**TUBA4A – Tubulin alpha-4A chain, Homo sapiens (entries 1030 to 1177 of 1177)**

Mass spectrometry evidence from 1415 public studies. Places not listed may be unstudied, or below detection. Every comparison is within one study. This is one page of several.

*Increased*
- human PC-3 prostate cancer cells | long-term zinc treatment vs untreated | 2× (n=3)
- human RD embryonal rhabdomyosarcoma cells | STAU1 knockdown vs control | 1.6× (n=3)
- human ReNcell neural stem cells differentiated into neurons | day 18 vs day 0 of neuronal induction, 3D culture | 1.4× (n=2)
- right ventricular myocardium of human hearts | HFrEF without right ventricular dysfunction vs non-failing donor hearts | 2.5× (n=10)
- right ventricular myocardium of human hearts | HFrEF with right ventricular dysfunction vs non-failing donor hearts | 3.2× (n=10)
- human RPE1 cells arrested in G1 with palbociclib | palbociclib alone (enlarged) vs palbociclib plus Torin1 for 6 days | 2× (n=3)
- human RPE1 cells arrested in G1 with palbociclib | enlarged cells vs contact-inhibited cells, both in palbociclib for 6 days | 1.6× (n=3)
- human SH-SY5Y neuroblastoma cells | differentiated vs undifferentiated, wild type | 2.2× (n=3)
- human SH-SY5Y neuroblastoma cells | retinoic acid in 10% FBS for 6 days vs undifferentiated | 1.8× (n=3)
- human SKOV3-IP1 ovarian cancer cells | 500 nM decitabine vs untreated | 2.6× (n=3)
- tissue-engineered human veins | reconditioning with whole blood vs decellularized | 2.6× (n=15)
- human WPMY-1 prostate stromal cells | miR-141 overexpression vs scrambled control | 2.6× (n=3)

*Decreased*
- migrasomes purified from human 786-O renal carcinoma cells | ITM2B knockdown vs control | 1.5× (n=3)
- albumin-depleted amniotic fluid from pregnant women | about 31-33 weeks vs about 26 weeks of gestation | 1.4× (n=7)
- primary B cells isolated from human peripheral blood and cultured | EBV infection (2 days) vs uninfected | 1.5× (n=3)
- human bone marrow reticulocytes vs human circulating reticulocytes isolated from peripheral blood | bone marrow (immature) reticulocytes vs circulating reticulocytes | 2× (n=4)
- brain tissue from human donors | c9+FTLD-TDP vs healthy control | 2× (n=10)
- human Caki-1 clear cell renal carcinoma cells | ERRα shRNA knockdown vs control shRNA | 1.5× (n=3)
- brain microvessels isolated from post-mortem human cortex | development group (neonates and infants) vs children and adults | 6.4× (n=10)
- human cerebral organoids derived from stem cells | day 25 vs day 0 of differentiation | 4.3× (n=4)
- human cerebral organoids derived from stem cells | day 43 vs day 0 of differentiation | 4× (n=4)
- human cerebral organoids derived from stem cells | day 70 vs day 0 of differentiation | 3× (n=4)
- human cerebral organoids derived from stem cells | day 120 vs day 0 of differentiation | 2× (n=4)
- cultured human cells | STM METTL3 inhibitor vs DMSO | 1.4× (n=4)
- embryoid bodies differentiated from human hi12 iPSCs vs human hi12 induced pluripotent stem cells | embryoid bodies vs iPSCs | 3.1× (n=3)
- embryoid bodies differentiated from human H9 embryonic stem cells vs human H9 embryonic stem cells | embryoid body differentiation vs undifferentiated stem cells | 2.1× (n=3)
- embryoid bodies differentiated from human HS980 embryonic stem cells vs human HS980 embryonic stem cells | embryoid body differentiation vs undifferentiated stem cells | 1.6× (n=3)
- esophageal biopsies from people | active eosinophilic esophagitis vs controls without active disease | 1.9× (n=15)
- human HEK293T cells | chronic heat stress 39 °C for 1 day vs 37 °C, Hsp90β knockout | 4.3× (n=3)
- human HEK293T cells | chronic heat stress 39 °C for 4 days vs 37 °C, Hsp90β knockout | 6.1× (n=3)
- infrarenal abdominal aorta tissue from human adults | aneurysm tissue without thrombus vs control aorta | 2× (n=5)
- human Ff-I01 iPSCs differentiated into hepatocyte-like cells in 2D culture | day 4 of differentiation vs day 0 iPSCs | 1.9× (n=2)
- human Ff-I01 iPSCs differentiated into hepatocyte-like cells in 2D culture | day 7 of differentiation vs day 0 iPSCs | 6.8× (n=3)
- human Ff-I01 iPSCs differentiated into hepatocyte-like cells in 2D culture | day 9 of differentiation vs day 0 iPSCs | 9.5× (n=3)
- human Ff-I01 iPSCs differentiated into hepatocyte-like cells in 2D culture | day 11 of differentiation vs day 0 iPSCs | 18× (n=3); this study has 3 more such comparisons
- culture medium of human kidney PDGFRβ+ mesenchymal cells | TGF-β1 (72 h) vs untreated | 1.3× (n=3)
- immortalized human KM155C25 skeletal muscle satellite cells | differentiation day 3 (72 h) vs proliferating myoblasts (day -1) | 1.3× (n=3)
- immortalized human KM155C25 skeletal muscle satellite cells | differentiation day 4 (96 h) vs proliferating myoblasts (day -1) | 1.4× (n=3)
- immune cell-depleted cell pellets (tumor, hepatocyte and stromal cells) from liver tissue of patients with hepatocellular carcinoma | hepatocellular carcinoma tumor vs adjacent non-tumorous liver | 1.6× (n=29)
- RIPA-insoluble protein fraction of human liver tissue | severe alcohol-related hepatitis vs alcohol-related cirrhosis | 1.9× (n=11)
- early-stage non-small cell lung cancer tumours | large cell neuroendocrine carcinoma vs adenocarcinoma | 1.4× (n=10)
- monocyte-derived myeloid cells from healthy human blood donors vs monocytes from healthy human blood donors | M1 macrophages vs monocytes | 3.1× (n=3)
- monocyte-derived myeloid cells from healthy human blood donors vs monocytes from healthy human blood donors | M2 macrophages vs monocytes | 2.8× (n=3)
- serum-free culture medium of human MDA-MB-231 breast cancer cells | palbociclib (7 days) vs DMSO | 1.3× (n=3)
- surface proteins of human monocyte-derived macrophages differentiated in culture from CD14+ blood monocytes | interferon gamma (M1 polarisation) vs M-CSF-only control | 2.7× (n=2)
- surface proteins of human monocyte-derived macrophages differentiated in culture from CD14+ blood monocytes | interleukin-4 (M2a polarisation) vs M-CSF-only control | 2.9× (n=2)
- neural progenitor cells differentiated from human induced pluripotent stem cells vs human induced pluripotent stem cells | neural progenitor cells vs pluripotent stem cells | quantified only in iPSC (n=6)
- 3D neural stem cell spheroids derived from human SBAD2 iPSCs by neural induction vs human SBAD2 induced pluripotent stem cells | day 21 neural stem cells vs day 0 iPSCs | quantified only in hiPSC D0 (n=5)
- human OCI-AML3 acute myeloid leukemia cells with doxycycline-induced sgRNA expression | ALAS1 sgRNA vs scrambled sgRNA, 4 days after doxycycline | 2.2× (n=4)
- human PaTu-8902 pancreatic cancer cells | 500 nM brequinar (7 days) vs DMSO | 1.6× (n=3)
- human erythrocytes isolated from peripheral blood vs human circulating reticulocytes isolated from peripheral blood | erythrocytes vs circulating reticulocytes | 2.9× (n=4)
- human RPTEC/TERT1 renal proximal tubular epithelial cells | FLCN knockout vs FLCN wild-type | 2.4× (n=3)
- in vitro differentiated human SGBS adipocytes | rosiglitazone vs DMSO (8 days) | 1.5× (n=3)
- human pluripotent stem cells differentiating into cerebral organoids | 1 day vs 0 min of differentiation | 1.4× (n=4)
- human pluripotent stem cells differentiating into cerebral organoids | 4 days vs 0 min of differentiation | 1.9× (n=4)
- human pluripotent stem cells differentiating into cerebral organoids | 8 days vs 0 min of differentiation | 2.2× (n=4)
- human SW620 colorectal cancer cells | oxaliplatin vs untreated, both with scramble siRNA | 4.4× (n=3)
- in vitro stimulated primary human T cells | chronic vs acute stimulation at day 8 | 1.6× (n=3)
- culture supernatant of human THP-1 cells | TNF plus cycloheximide (24 h) vs before treatment | 2.6× (n=4)
- PMA-differentiated human THP-1 macrophages vs human THP-1 cells | PMA-differentiated M0 macrophages vs undifferentiated THP-1 monocytes | 2.3× (n=3)
- trophoblast organoids derived from human trophoblast stem cells | BAP1 overexpression vs control | 1.6× (n=3)
- human U251 glioblastoma cells under continuous temozolomide treatment | temozolomide for 6 days vs untreated | quantified only in Day 0 (n=5)
- extracellular vesicles from human U266 multiple myeloma cells vs extracellular vesicles from human MM.1s multiple myeloma cells | U266 EVs vs MM.1s EVs | 2.8× (n=3)
- urothelial bladder cancer tissue from patients | stage T2-T3 grade 3 vs stage Ta grade 1 tumours | 1.5× (n=6)
- decalcified lumbar vertebral cancellous bone from human cadavers | osteoblastic vs osteolytic prostate cancer bone metastasis | 2.3× (n=14)
- human WaGa Merkel cell carcinoma cells | TA shRNA knockdown vs no knockdown, both with doxycycline for 9 days | 1.8× (n=3)

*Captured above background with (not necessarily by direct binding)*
- immunoprecipitates from human 59M ovarian cancer cells | anti-PP4C vs IgG, control shRNA | quantified only in ctrl PP4C IP (n=3)
- anti-HA pull-downs from human A549 cells constitutively expressing HA-tagged proteins | HA-calnexin pull-down vs HA tag alone, mock-infected | 7.8× (n=4)
- anti-V5 pull-downs from human A549 cells expressing doxycycline-induced V5-tagged proteins | V5-FFAR2 pull-down vs V5-EGFP pull-down, both after IFNα | quantified only in FFAR2 IFN (n=3)
- anti-p62 immunoprecipitates from human A549 cells vs IgG control immunoprecipitates from human A549 cells | p62 pull-down vs IgG control, untreated cells | 3.2× (n=4)
- streptavidin pull-downs of biotinylated proteins from CD9-knockout human A549 lung epithelial cells | CD9-TurboID vs cytosolic TurboID, 30 min biotin | 2.4× (n=3)
- RNA pull-downs from nuclear extract of human cultured cells | AMANZI G RNA pull-down vs sense control RNA pull-down | quantified only in AMANZI G (n=3)
- streptavidin pull-downs of mitochondrial fractions from human cultured cells expressing TurboID (BF) fusions | NDUFA9 pull-down vs mitochondrial-targeted control, empty vector, DMSO | 2.1× (n=3)
- streptavidin pull-downs of mitochondrial fractions from human cultured cells expressing TurboID (BF) fusions | ATP5A pull-down vs mitochondrial-targeted control, empty vector, DMSO | 2.2× (n=3)
- anti-FLAG pull-downs from human DU145 cells | SpCas9-Flag pull-down vs negative control pull-down | 2× (n=3)
- anti-HA pull-downs from human glioblastoma cells | CD47 delta TM pull-down vs control vector | 2.2× (n=4)
- anti-FLAG pull-downs from human HEK-293 cells | full-length MAGOH pull-down vs anti-FLAG control | 3.5× (n=3)
- anti-FLAG pull-downs from human HEK-293 cells | MAGOH-Δ37 pull-down vs anti-FLAG control | 8.8× (n=3)
- anti-FLAG pull-downs from human HEK293T cells expressing NLRP1-FLAG vs anti-FLAG pull-downs from human HEK293T cells expressing GFP-FLAG | NLRP1-FLAG pull-down vs GFP-FLAG pull-down | 5×
- streptavidin pull-downs of APEX2-labelled proteins from human HEK293T cells expressing APEX2 fusion constructs | ZFP36L1 zinc-finger mutant-APEX2 pull-down vs GFP-APEX2 control | 2.2× (n=3)
- Strep-Tactin pull-downs from human HEK293T cells | AKAP2 pull-down vs empty vector pull-down | 7.3× (n=3)
- anti-FLAG pull-downs from mitochondria of human HEK293T cells | TOMM22-FLAG pull-down vs empty vector pull-down | 7.3× (n=4)
- anti-FLAG pull-downs from mitochondria of human HEK293T cells | TOMM22-FLAG pull-down vs empty vector pull-down, both after tBu-PhoX crosslinking | 2.9× (n=5)
- anti-FLAG pull-downs from human HKE3 colon cancer cells | FLAG-BAD pull-down vs empty vector pull-down | 2.6× (n=6)
- WEL028 probe streptavidin pull-downs from human HL-60 cells differentiated towards macrophages with PMA (16 nM, 48 h) | WEL028 (1 µM, 48 h) probe pull-down vs DMSO vehicle, FES S700C knock-in | 2.4× (n=3)
- anti-FLAG pull-downs from human Huh7 cells | ATG7(2) pull-down vs empty vector pull-down | quantified only in ATG7(2) bait (n=3)
- anti-FLAG pull-downs from human Huh7 cells | ATG7(2) pull-down vs uninduced control pull-down | 2.1× (n=3)
- GFP-Trap pull-downs from lentivirally transduced human HUVECs | mEGFP-SEC22B pull-down vs mEGFP alone pull-down | quantified only in SEC22B-GFP (n=3)
- anti-FLAG pull-downs from human LS174T colon epithelial cells | IRE1β-FLAG pull-down vs control without transgene | quantified only in IRE1β-FLAG (n=3)
- BAR pull-downs from human MCF7 cells | ERα BAR vs no-primary-antibody control | 5× (n=3)
- streptavidin pull-downs from patient-derived glioblastoma culture U3017MG | surface-biotinylated capture vs control capture, hypoxia | 6.6× (n=3)
- streptavidin pull-downs from patient-derived glioblastoma culture U3017MG | endocytosed biotinylated capture vs control capture, hypoxia | 7.4× (n=3)
- immunoprecipitates from human PC9 lung adenocarcinoma cells (EGFR Del19) | cetuximab (EGFR) pull-down vs mouse IgG, PC9 cells | quantified only in PC9 EGFR (n=3)
- GFP-trap pull-downs from human RPE1 WDR34-knockout cells stably expressing GFP-tagged proteins, after DSP cross-linking | GFP-WDR34 wild type pull-down vs GFP alone | 2.1× (n=3)
- GFP-Trap pull-downs from transfected human RPE-1 cells | LAMTOR1-GFP pull-down vs GFP alone, in USP32 wild-type cells | 5.3× (n=3)
- GFP-Trap pull-downs from human RPE1 WDR34 knockout cells stably expressing GFP-tagged proteins | GFP-WDR34 wild type pull-down vs GFP alone | 2.4× (n=2)
- StcE E447D mucin pull-downs from human SK-BR-3 breast cancer cell lysate vs human SK-BR-3 breast cancer cell lysate | StcE E447D pull-down vs unenriched lysate | 120× (n=3)
- anti-FLAG pull-downs from human SW620 colon cancer cells | Flag-Tet2CD pull-down vs empty vector pull-down | 2.1× (n=3, technical repeats)
- pull-downs from human primary CD4+ T cells differentiated in culture into Th17 cells | anti-phospho-STAT3 (Y705) pull-down vs IgG control pull-down, scrambled siRNA | quantified only in Scrambled pSTAT3 (n=4)
- anti-Strep pull-downs from KSHV-infected human TREx-BCBL1-RTA cells expressing strep-tagged proteins | vIRF1 AAA mutant pull-down vs GFP pull-down | quantified only in vIRF1 AAA (n=2)
- anti-FLAG pull-downs from human U2OS cells overexpressing N-terminally FLAG-tagged constructs | FLAG-MRG15 wild type pull-down vs empty vector, no UV | 4.2× (n=2)

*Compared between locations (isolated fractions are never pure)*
- Homo sapiens culture medium | amniotic mesenchymal stem cell medium vs amniotic epithelial cell medium | 6.3× lower (n=3)
- guanidine-HCl extracts of thoracic aortic aneurysm tissue from patients | anion exchange late peak vs protein extract | 2.4× higher (n=4)
- Homo sapiens culture medium | CAF secretome vs colorectal cancer cell secretome | 1.5× lower (n=9)
- Homo sapiens cardiac progenitor cells extracellular vesicles | P2 subpopulation vs unfractionated bulk sEVs | 1.9× higher (n=4)
- small extracellular vesicles from human cardiac progenitor cell cultures, SEC-separated | P1 vs P2 subpopulation | 1.9× lower (n=4)
- Homo sapiens CD4+ T cells | nucleus vs cytosol, resting cells | 5.4× lower (n=3)
- Homo sapiens CD4+ T cells | membrane/organelle fraction vs cytosol, resting cells | 4.1× lower (n=3)
- Homo sapiens | artery vs adjacent parenchyma, non-demented control | 2.6× lower (n=4)
- cortical brain tissue of healthy adult humans | isolated cerebral vessels vs bulk cortical tissue | 4.5× lower (n=4)
- Homo sapiens | cultured fibroblasts vs cultured keratinocytes | 12× lower (n=5)
- conditioned medium of human DiFi colorectal cancer cells | supermeres vs extracellular vesicle pellet, 2D culture | 2.5× lower (n=3)
- conditioned medium of human DiFi colorectal cancer cells | supermeres vs extracellular vesicle pellet, 3D culture | 2.5× lower (n=3)
- Homo sapiens | embryonic stem cells vs foreskin fibroblasts | quantified only in hESCs (n=3)
- laser-capture microdissected formalin-fixed lung tissue from humans | fibroblastic foci vs IPF alveoli | 1.7× lower (n=12)
- Homo sapiens | fibroblasts vs iPSCs | 2× lower (n=3)
- Homo sapiens | tumor cell regions vs cancer-associated fibroblast regions | 2.9× higher (n=3)
- Homo sapiens HEK293F cells | nuclear fraction vs cytoplasmic fraction | 8.5× lower (n=4)
- Homo sapiens | hepatic stellate cells vs hepatocytes | 2.7× lower (n=3)
- Homo sapiens | HepG2 cells vs PH5CH hepatocytes | 4× lower (n=3)
- Homo sapiens | HLE cells vs PH5CH hepatocytes | 17× lower (n=3)
- Homo sapiens | HT-29 cells vs iPSCs | 3.4× higher (n=3)
- Homo sapiens | hiPS cells vs HEK293 cells, both carrying inducible KRAB-dCas9 | 120× higher (n=3)
- Homo sapiens iPSC-derived cortical neurons | neurites vs somata, wild-type ZNF804A | 2.7× higher (n=5)
- extracellular vesicles from conditioned medium of human Jurkat cells | 30,000 g pellet vs 10,000 g pellet | 2.6× lower (n=3)
- extracellular vesicles from conditioned medium of human Jurkat cells | 100,000 g pellet vs 10,000 g pellet | 1.7× lower (n=3)
- Homo sapiens | liver sinusoidal endothelial cells vs hepatocytes | 7.4× lower (n=3)
- extracellular vesicles from human MDA-MB-231 breast cancer cells | MoVes vs small EVs | 1.7× lower (n=3)
- serum-free conditioned medium of human MRC5 lung fibroblasts | extracellular vesicle fraction vs soluble factor fraction | 5.5× higher (n=5)
- human neural stem cells | nucleus vs whole cell input | 2× higher (n=4)
- human neural stem cells | nucleus vs cytosol | 2.7× higher (n=4)
- Homo sapiens | ductal organoids vs exocrine tissue | 5.4× higher (n=2)
- Homo sapiens | stroma vs tumor epithelium | 2.9× lower (n=15)
- Homo sapiens | PC3 vs 22RV1 cells, both vehicle controls in full medium | 1.6× higher (n=2)
- Homo sapiens cell surface | RS4;11 B-ALL cells vs EBV B lymphoblastoid cells | 10× lower (n=3)
- Homo sapiens | skull vs pelvis | 1.9× higher (n=15)
- Homo sapiens | tumor cell compartment vs stroma compartment, primary tumor | 2× higher (n=12)
- human SW480 colorectal cancer cells | small extracellular vesicles vs cell lysate | 2.2× lower (n=3)
- human SW480 colorectal cancer cells | large extracellular vesicles vs cell lysate | 2× lower (n=3)
- human SW620 colorectal cancer cells | small extracellular vesicles vs cell lysate | 3× lower (n=3)
- human SW620 colorectal cancer cells | large extracellular vesicles vs cell lysate | 1.5× lower (n=3)
- Homo sapiens | synovial fluid vs blood plasma | 1.9× higher (n=9)

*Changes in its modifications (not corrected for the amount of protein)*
- K326 ubiquitination (GlyGly on lysine) (P68366): human HepG2 cells stably transduced with lentivirus | serpinc1 overexpression vs control lentivirus | 2.1× lower (n=3)
- S158 phosphorylation (P68366): human skin-derived mast cells cultured from skin | SCF (30 min) vs untreated | 1.8× higher (n=3)
- S158 phosphorylation (P68366): human skin-derived mast cells cultured from foreskin tissue | SCF (30 min) vs untreated | 1.8× higher (n=3)
- S439 phosphorylation (P68366): washed blood platelets from healthy adult volunteers | CRP-XL (10 µg/ml, 5 min) vs resting | 1.4× lower (n=5)
- S48 phosphorylation (P68366): human DLD-1 cells | 10% serum (10 min) vs untreated | 1.5× lower (n=4)
- S48 phosphorylation (P68366): human SW837 colorectal cancer cells | MRTX1257 (72 h) vs DMSO | 2× lower (n=4)